# Caenorhabditis elegans wdfy-3 (WD40 and FYVE domain protein) [G5EFJ7]

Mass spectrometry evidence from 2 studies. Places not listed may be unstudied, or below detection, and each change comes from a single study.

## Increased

day 6 vs day 0, wild type [insoluble protein aggregates from Caenorhabditis elegans]: 2x (n=3)

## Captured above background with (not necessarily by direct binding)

Sip1 pull-down vs pre-immune serum control, at 20 °C [antiserum co-immunoprecipitations from lysate of mixed-stage Caenorhabditis elegans worms]: quantified only in Sip1 20 °C (n=3)
Hsp16.2 pull-down vs pre-immune serum control, at 20 °C [antiserum co-immunoprecipitations from lysate of mixed-stage Caenorhabditis elegans worms]: quantified only in Hsp16.2 20 °C (n=3)